== ACTBL2, Actin beta like 2, Equus caballus ==

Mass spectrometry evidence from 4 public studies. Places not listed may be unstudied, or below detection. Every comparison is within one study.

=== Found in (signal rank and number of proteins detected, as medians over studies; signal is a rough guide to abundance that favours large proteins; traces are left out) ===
- common digital extensor tendon [#110 of 3800 (1 study)]
- deep digital flexor tendon [#110 of 3900 (1 study)]
- superficial digital flexor tendon [#130 of 4600 (1 study)]
- left atrium [#230 of 2800 (2 studies, 220 to 250)]
- right atrium [#290 of 3000 (1 study)]
- left ventricle [#460 of 2700 (1 study)]
- myofibroblasts [#2300 of 3200 (1 study)]